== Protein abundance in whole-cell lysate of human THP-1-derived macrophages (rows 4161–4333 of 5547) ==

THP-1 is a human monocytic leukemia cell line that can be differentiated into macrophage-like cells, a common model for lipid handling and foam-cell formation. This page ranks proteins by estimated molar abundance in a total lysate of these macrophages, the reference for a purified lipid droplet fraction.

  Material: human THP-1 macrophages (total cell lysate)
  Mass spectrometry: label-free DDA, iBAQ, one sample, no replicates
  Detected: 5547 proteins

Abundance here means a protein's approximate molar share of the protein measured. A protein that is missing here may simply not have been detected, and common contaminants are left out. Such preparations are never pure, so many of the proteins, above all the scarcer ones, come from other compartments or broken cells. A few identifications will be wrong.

4161. L3HYPDH, Trans-3-hydroxy-L-proline dehydratase [Q96EM0] | 4.7 ppm
4162. SAP30BP, SAP30-binding protein [Q9UHR5] | 4.7 ppm, usual location: nucleus
4163. FBXL15, F-box/LRR-repeat protein 15 [Q9H469] | 4.7 ppm, usual location: cytoplasm
4164. ZFYVE21, Zinc finger FYVE domain-containing protein 21 [Q9BQ24] | 4.7 ppm, usual location: cell junction and focal adhesion
4165. CPEB4/CPEB2/CPEB3, Cytoplasmic polyadenylation element-binding protein 4 [Q17RY0] | 4.7 ppm, usual location: cytoplasm and cell projection
4166. BTRC/FBXW11, F-box/WD repeat-containing protein 1A [Q9Y297] | 4.7 ppm, usual location: cytoplasm and nucleus
4167. LIG3, DNA ligase 3 [P49916] | 4.7 ppm, usual location: mitochondrion and nucleus
4168. FAM20C, Extracellular serine/threonine protein kinase FAM20C [Q8IXL6] | 4.7 ppm, usual location: Golgi and secreted
4169. IPO13, Importin-13 [O94829] | 4.7 ppm, usual location: cytoplasm and nucleus
4170. UTP3, Something about silencing protein 10 [Q9NQZ2] | 4.7 ppm, usual location: nucleus and nucleolus
4171. AGT, Angiotensinogen [P01019] | 4.7 ppm, usual location: secreted
4172. APPL2, DCC-interacting protein 13-beta [Q8NEU8] | 4.7 ppm, usual location: early endosome membrane and nucleus
4173. METTL16, RNA N(6)-adenosine-methyltransferase METTL16 [Q86W50] | 4.7 ppm, usual location: nucleus and cytoplasm
4174. DCP1A, mRNA-decapping enzyme 1A [Q9NPI6] | 4.7 ppm, usual location: cytoplasm and p-body
4175. SCO1, Protein SCO1 homolog, mitochondrial [O75880] | 4.7 ppm, usual location: mitochondrion
4176. CTDP1, RNA polymerase II subunit A C-terminal domain phosphatase [Q9Y5B0] | 4.7 ppm, usual location: nucleus and cytoplasm
4177. PTPN9, Tyrosine-protein phosphatase non-receptor type 9 [P43378] | 4.7 ppm, usual location: cytoplasm
4178. MED15, Mediator of RNA polymerase II transcription subunit 15 [Q96RN5] | 4.7 ppm, usual location: cytoplasm and nucleus
4179. SYTL2, Synaptotagmin-like protein 2 [Q9HCH5] | 4.7 ppm, usual location: cytoplasm and cell membrane
4180. MTNAP1, Mitochondrial nucleoid-associated protein 1 [Q9BSJ5] | 4.7 ppm, usual location: mitochondrion
4181. NADK, NAD kinase [O95544] | 4.6 ppm
4182. RAPGEF1, Rap guanine nucleotide exchange factor 1 [Q13905] | 4.6 ppm, usual location: early endosome
4183. GAB2, GRB2-associated-binding protein 2 [Q9UQC2] | 4.6 ppm, usual location: cytoplasm and cell membrane
4184. TMEM209, Transmembrane protein 209 [Q96SK2] | 4.6 ppm, usual location: membrane and nucleus
4185. LRP1, Prolow-density lipoprotein receptor-related protein 1 [Q07954] | 4.6 ppm, usual location: cell membrane and membrane
4186. TFIP11, Tuftelin-interacting protein 11 [Q9UBB9] | 4.6 ppm, usual location: cytoplasm and nucleus
4187. ASNS, Asparagine synthetase [glutamine-hydrolyzing] [P08243] | 4.6 ppm
4188. DMAP1, DNA methyltransferase 1-associated protein 1 [Q9NPF5] | 4.6 ppm, usual location: nucleus and cytoplasm
4189. HSDL1, Inactive hydroxysteroid dehydrogenase-like protein 1 [Q3SXM5] | 4.6 ppm, usual location: mitochondrion
4190. ARFGAP3, ADP-ribosylation factor GTPase-activating protein 3 [Q9NP61] | 4.6 ppm, usual location: cytoplasm and Golgi
4191. ATP6V0A2, V-type proton ATPase 116 kDa subunit a 2 [Q9Y487] | 4.6 ppm, usual location: cell membrane and endosome membrane
4192. BLOC1S4, Biogenesis of lysosome-related organelles complex 1 subunit 4 [Q9NUP1] | 4.6 ppm, usual location: cytoplasm
4193. CNST, Consortin [Q6PJW8] | 4.6 ppm, usual location: cell membrane and Golgi
4194. ABT1, Activator of basal transcription 1 [Q9ULW3] | 4.6 ppm, usual location: nucleus and nucleolus
4195. POLE4, DNA polymerase epsilon subunit 4 [Q9NR33] | 4.5 ppm, usual location: nucleus
4196. APOBEC3G, DNA dC->dU-editing enzyme APOBEC-3G [Q9HC16] | 4.5 ppm, usual location: cytoplasm and nucleus
4197. PARP4, Protein mono-ADP-ribosyltransferase PARP4 [Q9UKK3] | 4.5 ppm, usual location: cytoplasm and nucleus
4198. OXR1, Oxidation resistance protein 1 [Q8N573] | 4.5 ppm, usual location: mitochondrion
4199. NT5C3A, Cytosolic 5'-nucleotidase 3A [Q9H0P0] | 4.5 ppm, usual location: cytoplasm and endoplasmic reticulum
4200. KTI12, Protein KTI12 homolog [Q96EK9] | 4.5 ppm
4201. TPMT, Thiopurine S-methyltransferase [P51580] | 4.5 ppm, usual location: cytoplasm
4202. S100A13, Protein S100-A13 [Q99584] | 4.5 ppm, usual location: cytoplasm and secreted
4203. CYB5R2, NADH-cytochrome b5 reductase 2 [Q6BCY4] | 4.5 ppm
4204. LDAH, Lipid droplet-associated hydrolase [Q9H6V9] | 4.5 ppm, usual location: lipid droplet and endoplasmic reticulum
4205. RNASEL, 2-5A-dependent ribonuclease [Q05823] | 4.5 ppm, usual location: cytoplasm and mitochondrion
4206. IQGAP3, Ras GTPase-activating-like protein IQGAP3 [Q86VI3] | 4.5 ppm
4207. NUSAP1, Nucleolar and spindle-associated protein 1 [Q9BXS6] | 4.5 ppm, usual location: cytoplasm and nucleus
4208. SLC12A9, Solute carrier family 12 member 9 [Q9BXP2] | 4.5 ppm, usual location: cell membrane and lysosome
4209. GALNS, N-acetylgalactosamine-6-sulfatase [P34059] | 4.5 ppm, usual location: lysosome
4210. MYLK, Myosin light chain kinase, smooth muscle [Q15746] | 4.4 ppm, usual location: cytoplasm and cell projection
4211. ANAPC5, Anaphase-promoting complex subunit 5 [Q9UJX4] | 4.4 ppm, usual location: nucleus and cytoplasm
4212. SARAF, Store-operated calcium entry-associated regulatory factor [Q96BY9] | 4.4 ppm, usual location: endoplasmic reticulum
4213. TRAPPC8, Trafficking protein particle complex subunit 8 [Q9Y2L5] | 4.4 ppm, usual location: Golgi
4214. MAP4K5, Mitogen-activated protein kinase kinase kinase kinase 5 [Q9Y4K4] | 4.4 ppm, usual location: cytoplasm
4215. LTV1, Protein LTV1 homolog [Q96GA3] | 4.4 ppm, usual location: cytoplasm
4216. KIF13B, Kinesin-like protein KIF13B [Q9NQT8] | 4.4 ppm, usual location: cytoplasm and cytoskeleton
4217. TLCD1, TLC domain-containing protein 1 [Q96CP7] | 4.4 ppm, usual location: cell membrane
4218. AAGAB, Alpha- and gamma-adaptin-binding protein p34 [Q6PD74] | 4.4 ppm, usual location: cytoplasm and cytosol
4219. MAP2K4, Dual specificity mitogen-activated protein kinase kinase 4 [P45985] | 4.4 ppm, usual location: cytoplasm and nucleus
4220. GOLGB1, Golgin subfamily B member 1 [Q14789] | 4.4 ppm, usual location: Golgi
4221. MARK3, MAP/microtubule affinity-regulating kinase 3 [P27448] | 4.4 ppm, usual location: cell membrane and cell projection
4222. PLA2G4A, Cytosolic phospholipase A2 [P47712] | 4.4 ppm, usual location: cytoplasm and Golgi
4223. MT-ND5, NADH-ubiquinone oxidoreductase chain 5 [P03915] | 4.4 ppm, usual location: mitochondrion
4224. GFM2, Ribosome-releasing factor 2, mitochondrial [Q969S9] | 4.4 ppm, usual location: mitochondrion
4225. INO80, Chromatin-remodeling ATPase INO80 [Q9ULG1] | 4.4 ppm, usual location: cytoplasm and nucleus
4226. CD55, Complement decay-accelerating factor [P08174] | 4.4 ppm, usual location: cell membrane and secreted
4227. CCNY, Cyclin-Y [Q8ND76] | 4.4 ppm, usual location: cell membrane and nucleus
4228. GPD1L, Glycerol-3-phosphate dehydrogenase 1-like protein [Q8N335] | 4.4 ppm, usual location: cytoplasm
4229. ZC3H12D, Probable ribonuclease ZC3H12D [A2A288] | 4.4 ppm, usual location: cytoplasm and p-body
4230. FKBP14, Peptidyl-prolyl cis-trans isomerase FKBP14 [Q9NWM8] | 4.4 ppm, usual location: endoplasmic reticulum
4231. LRRFIP2, Leucine-rich repeat flightless-interacting protein 2 [Q9Y608] | 4.4 ppm
4232. PABIR1, PPP2R1A-PPP2R2A-interacting phosphatase regulator 1 [Q96E09] | 4.3 ppm, usual location: nucleus and cytoplasm
4233. STAU2, Double-stranded RNA-binding protein Staufen homolog 2 [Q9NUL3] | 4.3 ppm, usual location: cytoplasm and nucleus
4234. UTP11, Probable U3 small nucleolar RNA-associated protein 11 [Q9Y3A2] | 4.3 ppm, usual location: nucleus and nucleolus
4235. TAOK1, Serine/threonine-protein kinase TAO1 [Q7L7X3] | 4.3 ppm, usual location: cytoplasm
4236. LRMDA, Leucine-rich melanocyte differentiation-associated protein [A0A087WWI0] | 4.3 ppm
4237. DENND4C, DENN domain-containing protein 4C [Q5VZ89] | 4.3 ppm, usual location: cytoplasmic vesicle membrane and cell membrane
4238. PIGO, GPI ethanolamine phosphate transferase 3, catalytic subunit [Q8TEQ8] | 4.3 ppm, usual location: endoplasmic reticulum
4239. MARCHF5, E3 ubiquitin-protein ligase MARCHF5 [Q9NX47] | 4.3 ppm, usual location: mitochondrion and endoplasmic reticulum
4240. ATG4B, Cysteine protease ATG4B [Q9Y4P1] | 4.3 ppm, usual location: cytoplasm and cytosol
4241. MTA1, Metastasis-associated protein MTA1 [Q13330] | 4.3 ppm, usual location: nucleus and cytoplasm
4242. TBPL2, TATA box-binding protein-like 2 [Q6SJ96] | 4.3 ppm, usual location: cytoplasm and nucleus
4243. VWA5A, von Willebrand factor A domain-containing protein 5A [O00534] | 4.3 ppm
4244. FAM120B, Constitutive coactivator of peroxisome proliferator-activated receptor gamma [Q96EK7] | 4.3 ppm, usual location: nucleus
4245. PIP5K1C, Phosphatidylinositol 4-phosphate 5-kinase type-1 gamma [O60331] | 4.3 ppm, usual location: cell membrane and endomembrane system
4246. TEX2, Testis-expressed protein 2 [Q8IWB9] | 4.3 ppm, usual location: endoplasmic reticulum and nucleus
4247. C12orf57, Protein C10 [Q99622] | 4.3 ppm, usual location: cytoplasm
4248. EED, Polycomb protein EED [O75530] | 4.3 ppm, usual location: nucleus and chromosome
4249. IKZF1, DNA-binding protein Ikaros [Q13422] | 4.3 ppm, usual location: nucleus and cytoplasm
4250. SPG7, Mitochondrial inner membrane m-AAA protease component paraplegin [Q9UQ90] | 4.3 ppm, usual location: mitochondrion
4251. RUFY4, RUN and FYVE domain-containing protein 4 [Q6ZNE9] | 4.2 ppm, usual location: cytoplasmic vesicle and autophagosome
4252. RAB20, Ras-related protein Rab-20 [Q9NX57] | 4.2 ppm, usual location: Golgi and cytoplasmic vesicle
4253. HIP1, Huntingtin-interacting protein 1 [O00291] | 4.2 ppm, usual location: cytoplasm and nucleus
4254. ELF1, ETS-related transcription factor Elf-1 [P32519] | 4.2 ppm, usual location: nucleus
4255. ETFDH, Electron transfer flavoprotein-ubiquinone oxidoreductase, mitochondrial [Q16134] | 4.2 ppm, usual location: mitochondrion
4256. COL4A1, Collagen alpha-1(IV) chain [P02462] | 4.2 ppm, usual location: secreted and extracellular space
4257. STK39, STE20/SPS1-related proline-alanine-rich protein kinase [Q9UEW8] | 4.2 ppm, usual location: cytoplasm and nucleus
4258. TCEAL3/TCEAL5/TCEAL6, Transcription elongation factor A protein-like 3 [Q969E4] | 4.2 ppm, usual location: nucleus
4259. DDX20, Probable ATP-dependent RNA helicase DDX20 [Q9UHI6] | 4.2 ppm, usual location: cytoplasm and nucleus
4260. TMEM245, Transmembrane protein 245 [Q9H330] | 4.2 ppm, usual location: membrane
4261. TTC7A, Tetratricopeptide repeat protein 7A [Q9ULT0] | 4.2 ppm, usual location: cytoplasm and cell membrane
4262. PDE4DIP, Myomegalin [Q5VU43] | 4.2 ppm, usual location: Golgi and cytoplasm
4263. ENDOG, Endonuclease G, mitochondrial [Q14249] | 4.2 ppm, usual location: mitochondrion
4264. RBM12B, RNA-binding protein 12B [Q8IXT5] | 4.2 ppm
4265. MEPCE, 7SK snRNA methylphosphate capping enzyme [Q7L2J0] | 4.2 ppm, usual location: nucleus
4266. MARCKSL1, MARCKS-related protein [P49006] | 4.2 ppm, usual location: cytoplasm and cytoskeleton
4267. CPNE8, Copine-8 [Q86YQ8] | 4.2 ppm
4268. TBC1D24, TBC1 domain family member 24 [Q9ULP9] | 4.2 ppm, usual location: cell membrane and cytoplasm
4269. XPO4, Exportin-4 [Q9C0E2] | 4.2 ppm, usual location: cytoplasm and nucleus
4270. DDX51, ATP-dependent RNA helicase DDX51 [Q8N8A6] | 4.2 ppm, usual location: nucleus and nucleolus
4271. CAMK2G, Calcium/calmodulin-dependent protein kinase type II subunit gamma [Q13555] | 4.2 ppm, usual location: sarcoplasmic reticulum membrane
4272. RANBP6, Ran-binding protein 6 [O60518] | 4.2 ppm, usual location: cytoplasm and nucleus
4273. CHUK, Inhibitor of nuclear factor kappa-B kinase subunit alpha [O15111] | 4.2 ppm, usual location: cytoplasm and nucleus
4274. VSIR, V-type immunoglobulin domain-containing suppressor of T-cell activation [Q9H7M9] | 4.1 ppm, usual location: cell membrane
4275. FBXO4, F-box only protein 4 [Q9UKT5] | 4.1 ppm, usual location: cytoplasm
4276. L2HGDH, L-2-hydroxyglutarate dehydrogenase, mitochondrial [Q9H9P8] | 4.1 ppm, usual location: mitochondrion
4277. SLC9A1, Sodium/hydrogen exchanger 1 [P19634] | 4.1 ppm, usual location: cell membrane and basolateral cell membrane
4278. TRIM2, Tripartite motif-containing protein 2 [Q9C040] | 4.1 ppm, usual location: cytoplasm
4279. COL4A2, Collagen alpha-2(IV) chain [P08572] | 4.1 ppm, usual location: secreted and extracellular space
4280. RMC1, Regulator of MON1-CCZ1 complex [Q96DM3] | 4.1 ppm, usual location: lysosome and late endosome membrane
4281. COG2, Conserved oligomeric Golgi complex subunit 2 [Q14746] | 4.1 ppm, usual location: Golgi
4282. SNUPN, Snurportin-1 [O95149] | 4.1 ppm, usual location: nucleus and cytoplasm
4283. CHD2, Chromodomain-helicase-DNA-binding protein 2 [O14647] | 4.1 ppm, usual location: nucleus
4284. GRK6/GRK5, G protein-coupled receptor kinase 6 [P43250] | 4.1 ppm, usual location: membrane
4285. BSDC1, BSD domain-containing protein 1 [Q9NW68] | 4.1 ppm
4286. GTF3C4, General transcription factor 3C polypeptide 4 [Q9UKN8] | 4.1 ppm, usual location: nucleus
4287. POLD2, DNA polymerase delta subunit 2 [P49005] | 4.1 ppm, usual location: nucleus
4288. SASH1, SAM and SH3 domain-containing protein 1 [O94885] | 4 ppm, usual location: cytoplasm
4289. KIF20A, Kinesin-like protein KIF20A [O95235] | 4 ppm, usual location: Golgi and cytoplasm
4290. AIDA, Axin interactor, dorsalization-associated protein [Q96BJ3] | 4 ppm
4291. TBC1D2, TBC1 domain family member 2A [Q9BYX2] | 4 ppm, usual location: cytoplasm and cytoplasmic vesicle
4292. MICAL3, [F-actin]-monooxygenase MICAL3 [Q7RTP6] | 4 ppm, usual location: cytoplasm and cell cortex
4293. POLR2C, DNA-directed RNA polymerase II subunit RPB3 [P19387] | 4 ppm, usual location: nucleus
4294. RICTOR, Rapamycin-insensitive companion of mTOR [Q6R327] | 4 ppm, usual location: cell membrane and endoplasmic reticulum
4295. PIK3CG, Phosphatidylinositol 4,5-bisphosphate 3-kinase catalytic subunit gamma isoform [P48736] | 4 ppm, usual location: cytoplasm and cell membrane
4296. JUNB, Transcription factor JunB [P17275] | 4 ppm, usual location: nucleus
4297. PALM2AKAP2, PALM2-AKAP2 fusion protein [Q9Y2D5] | 4 ppm, usual location: apical cell membrane
4298. VPS50, Syndetin [Q96JG6] | 4 ppm, usual location: recycling endosome and membrane
4299. CLCC1, Chloride channel CLIC-like protein 1 [Q96S66] | 4 ppm, usual location: endoplasmic reticulum
4300. SLC25A30, Kidney mitochondrial carrier protein 1 [Q5SVS4] | 4 ppm, usual location: mitochondrion
4301. DHX16, Pre-mRNA-splicing factor ATP-dependent RNA helicase DHX16 [O60231] | 4 ppm, usual location: nucleus and nucleoplasm
4302. TXNIP, Thioredoxin-interacting protein [Q9H3M7] | 4 ppm, usual location: cytoplasm and nucleus
4303. RND3, Rho-related GTP-binding protein RhoE [P61587] | 4 ppm, usual location: Golgi
4304. CMSS1, Protein CMSS1 [Q9BQ75] | 4 ppm
4305. MAP3K2/MAP3K3, Mitogen-activated protein kinase kinase kinase 2 [Q9Y2U5] | 4 ppm, usual location: cytoplasm and nucleus
4306. CDK7, Cyclin-dependent kinase 7 [P50613] | 4 ppm, usual location: nucleus and cytoplasm
4307. MIEF1, Mitochondrial dynamics protein MIEF1 [Q9NQG6] | 4 ppm, usual location: mitochondrion
4308. WDSUB1, WD repeat, SAM and U-box domain-containing protein 1 [Q8N9V3] | 4 ppm
4309. VPS53, Vacuolar protein sorting-associated protein 53 homolog [Q5VIR6] | 4 ppm, usual location: Golgi and endosome membrane
4310. RNF20, E3 ubiquitin-protein ligase BRE1A [Q5VTR2] | 4 ppm, usual location: nucleus
4311. EXOC8, Exocyst complex component 8 [Q8IYI6] | 4 ppm, usual location: cytoplasm and perinuclear region
4312. CLK4/CLK1, Dual specificity protein kinase CLK4 [Q9HAZ1] | 3.9 ppm, usual location: nucleus
4313. FASTKD5, FAST kinase domain-containing protein 5, mitochondrial [Q7L8L6] | 3.9 ppm, usual location: mitochondrion
4314. SERPINB5, Serpin B5 [P36952] | 3.9 ppm, usual location: secreted and extracellular space
4315. TTC4, Tetratricopeptide repeat protein 4 [O95801] | 3.9 ppm, usual location: nucleus and nucleoplasm
4316. ELOA, Elongin-A [Q14241] | 3.9 ppm, usual location: nucleus
4317. SNX30, Sorting nexin-30 [Q5VWJ9] | 3.9 ppm, usual location: early endosome membrane
4318. CDC27, Cell division cycle protein 27 homolog [P30260] | 3.9 ppm, usual location: nucleus and cytoplasm
4319. TBC1D8B, TBC1 domain family member 8B [Q0IIM8] | 3.9 ppm, usual location: cytoplasm and cytosol
4320. HCK, Tyrosine-protein kinase HCK [P08631] | 3.9 ppm, usual location: lysosome and membrane
4321. RFK, Riboflavin kinase [Q969G6] | 3.9 ppm, usual location: cytoplasm
4322. CDCA5, Sororin [Q96FF9] | 3.9 ppm, usual location: nucleus and chromosome
4323. SLC2A13, Proton myo-inositol cotransporter [Q96QE2] | 3.9 ppm, usual location: cell membrane
4324. ISY1, Pre-mRNA-splicing factor ISY1 homolog [Q9ULR0] | 3.9 ppm, usual location: nucleus
4325. IP6K1, Inositol hexakisphosphate kinase 1 [Q92551] | 3.9 ppm, usual location: cytoplasm and nucleus
4326. RABGEF1, Rab5 GDP/GTP exchange factor [Q9UJ41] | 3.9 ppm, usual location: cytoplasm and early endosome
4327. POLR2I, DNA-directed RNA polymerase II subunit RPB9 [P36954] | 3.9 ppm, usual location: nucleus and nucleolus
4328. MON2, Protein MON2 homolog [Q7Z3U7] | 3.9 ppm, usual location: early endosome membrane
4329. PARVB, Beta-parvin [Q9HBI1] | 3.9 ppm, usual location: cell junction and focal adhesion
4330. OSBPL2, Oxysterol-binding protein-related protein 2 [Q9H1P3] | 3.9 ppm, usual location: cytoplasm and cytosol
4331. GXYLT1, Glucoside xylosyltransferase 1 [Q4G148] | 3.9 ppm, usual location: membrane
4332. SDE2, Splicing regulator SDE2 [Q6IQ49] | 3.8 ppm, usual location: nucleus and cytoplasm
4333. RPS6KA4, Ribosomal protein S6 kinase alpha-4 [O75676] | 3.8 ppm, usual location: nucleus